== Synaptic vesicle glycoprotein 2B (Sv2b), Mus musculus [Q8BG39] ==

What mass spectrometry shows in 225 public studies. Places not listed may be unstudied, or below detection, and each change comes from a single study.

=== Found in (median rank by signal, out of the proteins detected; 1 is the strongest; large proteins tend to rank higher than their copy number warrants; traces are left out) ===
  cone photoreceptors: rank 96 of 1100 (1 study)
  rod photoreceptors: rank 100 of 1100 (1 study)
  medial prefrontal cortex: rank 230 of 2400 (1 study)
  prefrontal cortex: rank 370 of 5600 (4 studies, 150 to 600)
  thalamus: rank 360 of 5200 (2 studies, 240 to 470)
  hippocampus: rank 350 of 4100 (48 studies, middle half 270 to 470)
  neural retina: rank 440 of 6200 (2 studies, 310 to 580)
  caudate putamen: rank 240 of 1500 (1 study)
  striatum: rank 430 of 4700 (11 studies, middle half 310 to 530)
  cortex: rank 380 of 3400 (4 studies, 230 to 560)
  retina: rank 380 of 3000 (16 studies, middle half 310 to 500)
  corpus callosum: rank 490 of 5100 (2 studies, 430 to 550)
  brain: rank 500 of 4400 (45 studies, middle half 390 to 690)
  midbrain: rank 540 of 5100 (1 study)
  cerebral cortex: rank 610 of 4500 (15 studies, middle half 310 to 750)
  hippocampal CA pyramidal cell layer: rank 570 of 3800 (1 study)
  hippocampal graft (Homo sapiens with Mus musculus): rank 820 of 7600 (1 study)
  mixed forebrain culture: rank 570 of 3300 (1 study)
  cerebellum: rank 590 of 3500 (12 studies, middle half 440 to 1100)
  frontal cortex: rank 670 of 4200 (3 studies, 440 to 3000)
  nucleus accumbens: rank 430 of 1700 (4 studies, 270 to 540)
  hypothalamus: rank 700 of 3900 (9 studies, middle half 640 to 850)
  cultured hippocampal neurons: rank 760 of 4400 (1 study)
  medial forebrain bundle: rank 440 of 1500 (1 study)
  ventral mesencephalon: rank 440 of 1500 (1 study)
  dentate gyrus: rank 740 of 3800 (2 studies, 700 to 770)
  Purkinje cells: rank 630 of 2600 (1 study)
  ventral tegmental area: rank 760 of 3200 (1 study)
  circle of Willis: rank 880 of 4000 (1 study)
  olfactory bulb: rank 900 of 3600 (3 studies, 580 to 3400)
  hippocampal neurons: rank 1300 of 7300 (2 studies, 340 to 2300)
  motor cortex: rank 710 of 2100 (1 study)
  brainstem: rank 1300 of 5000 (2 studies, 880 to 1600)
  forebrain: rank 1300 of 4700 (2 studies, 470 to 2200)
  spinal cord: rank 1100 of 3300 (4 studies, 490 to 1400)
  dentate gyrus granule cell layer: rank 1200 of 3700 (1 study)
  cortico-hippocampal neurons: rank 1600 of 3800 (1 study)
  hippocampal slice culture: rank 1100 of 1700 (1 study)
  primary neurons: rank 2700 of 9200 (1 study)
  brain endothelial cells: rank 2500 of 7200 (1 study)
  cortical neurons: rank 2300 of 5100 (6 studies, 1200 to 4500)
  forebrain excitatory neurons: rank 2400 of 4700 (1 study)
  astrocytes: rank 2900 of 6200 (1 study)
  MIN6 cells: rank 4400 of 8300 (1 study)
  dorsal root ganglion: rank 4400 of 7900 (3 studies, 1800 to 5400)

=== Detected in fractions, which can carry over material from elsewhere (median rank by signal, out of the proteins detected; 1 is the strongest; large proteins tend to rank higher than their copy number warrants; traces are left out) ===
  brain, extracellular vesicles: rank 56 of 1700 (4 studies, 21 to 190)
  striatum, synaptosomes: rank 150 of 4300 (2 studies, 55 to 240)
  striatum synaptosomes, synaptosomes: rank 130 of 2500 (1 study)
  brain, membranes: rank 180 of 3900 (3 studies, 110 to 340)
  retina, membranes: rank 150 of 2600 (2 studies, 110 to 180)
  cerebral cortex, synaptosomes: rank 250 of 6400 (2 studies, 230 to 270)
  forebrain, integral membranes: rank 140 of 1900 (1 study)
  hippocampus, cytosol: rank 310 of 7800 (1 study)
  frontal cortex, synaptosomes: rank 200 of 2800 (1 study)
  brain, synaptoneurosomes: rank 270 of 4300 (1 study)
  cerebral cortex, synaptic membranes: rank 140 of 1100 (1 study)
  cerebral cortex, cytosol: rank 410 of 8200 (1 study)
  hippocampus, synaptosomes: rank 320 of 4800 (5 studies, 220 to 360)
  striatum, extracellular vesicles: rank 140 of 790 (1 study)
  brain, synaptic vesicles: rank 290 of 3100 (1 study)
  brain, synaptosomes: rank 230 of 1800 (1 study)
  synaptosomes: rank 270 of 2300 (2 studies, 270 to 280)
  striatum, synaptic membranes: rank 330 of 2700 (2 studies, 220 to 430)
  cerebral cortex, synaptoneurosomes: rank 470 of 5500 (2 studies, 220 to 730)
  hippocampus, autophagic vesicles: rank 280 of 1800 (1 study)
  hippocampus, synaptic membranes: rank 350 of 2900 (1 study)
  hippocampus, P2 membrane fraction: rank 360 of 2900 (1 study)
  prefrontal cortex, synaptic membranes: rank 420 of 3100 (1 study)
  brain, mitochondria: rank 440 of 2700 (2 studies, 420 to 470)
  hippocampus, FACS-sorted mossy fiber synaptosomes: rank 480 of 2400 (1 study)
  retina outer nuclear layer, outer nuclear layer: rank 600 of 3200 (1 study)
  cerebellum, synaptic membranes: rank 610 of 3000 (1 study)
  inferior colliculus, synaptosome-enriched P2 fraction: rank 860 of 4700 (1 study)
  cortical neuron neurites, neurites: rank 1200 of 4500 (1 study)
  cortical neuron soma, soma: rank 1600 of 5800 (1 study)
  brain microvessels, microvascular fragments: rank 2500 of 9100 (1 study)

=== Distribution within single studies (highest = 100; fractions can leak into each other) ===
  telencephalon 100, lung 68, cerebellum 65, heart 59, down to kidney 38
  brain 100, liver 14, kidney 12
  brain 100, liver 8, kidney 7
  brain 100, large intestine 2
  dorsal spinal cord 100, dorsal root ganglion 18, sciatic nerve 6
  hippocampus 100, frontal cortex 75, olfactory bulb 59, striatum 56, down to tectum 36

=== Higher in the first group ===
  brain of C57BL/6J mice | 4 weeks vs 1 week of age | 5.5x (n=9)
  CD11b-positive microglia isolated from cerebrum of mice | APP NL-G-F knock-in vs wild type, 6 months old | 2x (n=3)
  CD11b-positive microglia isolated from cerebrum of mice | APP NL-G-F knock-in vs wild type, 12 months old | 2.2x (n=3)

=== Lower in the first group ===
  mouse MIN6 pancreatic beta-cells | Tmed6 knockdown vs control | 1.6x (n=4)
  pancreatic islets of female mice | beta-cell Vps41 knockout vs floxed control | 3.7x (n=3)
  YFP-high sorted Purkinje neurons of mice | Mfn2 knockout vs control, at 8 weeks | 1.6x (n=3)
  retinas of young adult C57BL/6J mice raised in the dark until P28 then in cyclic light | rd10 retinal degeneration vs wild type | 1.7x (n=6)
  striatum of mice | R6/2 vs non-carrier, both with astrocyte-targeted ZFP | 1.8x (n=3)

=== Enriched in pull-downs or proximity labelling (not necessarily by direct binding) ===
  streptavidin pull-downs of biotinylated proteins from isolated cortical blood vessels of adult mice with astrocyte-specific AAV expression | astrocyte TurboID endfoot pull-down vs tdTomato control pull-down, both PBS-injected | 3.6x (n=3)
  streptavidin pull-downs of biotinylated proteins from isolated cortical blood vessels of adult mice with astrocyte-specific AAV expression | astrocyte TurboID endfoot pull-down vs tdTomato control pull-down, both LPS-injected | 4.9x (n=3)
  anti-DDX41 or IgG immunoprecipitates from mouse retina | anti-DDX41 pull-down from wild-type vs IgG control pull-down | 2.2x (n=4)

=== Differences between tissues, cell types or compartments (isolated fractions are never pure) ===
  Mus musculus | brain capillary fraction vs whole brain lysate | quantified only in whole brain (n=4)
  Mus musculus | isolated brain endothelial cells vs full brain tissue | 160x lower (n=4)
  Mus musculus synaptic membranes | cerebellum vs hippocampus, males | 1.8x lower (n=4)
  Mus musculus | cerebellum vs frontal cortex | 1.8x lower (n=8)
  Mus musculus | dentate gyrus granule cells vs CA pyramidal cells | 2.4x lower (n=2)
  Mus musculus | dorsal spinal cord vs dorsal root ganglia | 5.3x higher (n=6)
  Mus musculus | kidney vs brain | 8.7x lower (n=2)
  Mus musculus | kidney vs brain | 15x lower (n=2)
  Mus musculus | liver vs brain | 7.3x lower (n=2)
  Mus musculus | liver vs brain | 13x lower (n=2)
  Mus musculus | outer nuclear layer vs photoreceptor segments, in control mice | 3.9x higher (n=6)
  Mus musculus | telencephalon vs cerebellum | 1.4x higher (n=4)